Title: Os08g0156700 protein (Os08g0156700), Oryza sativa

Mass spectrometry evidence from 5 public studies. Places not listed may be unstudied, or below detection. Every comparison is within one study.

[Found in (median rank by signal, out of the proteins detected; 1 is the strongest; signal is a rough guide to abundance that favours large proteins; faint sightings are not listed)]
• seed — no. 1400 of 6000 (1 study)
• shoot (Oryza sativa with Rhizoctonia solani) — no. 1800 of 4300 (1 study)
• leaf — no. 2500 of 7700 (4 studies, 1600 to 3700)
• shoot — no. 1900 of 4300 (1 study)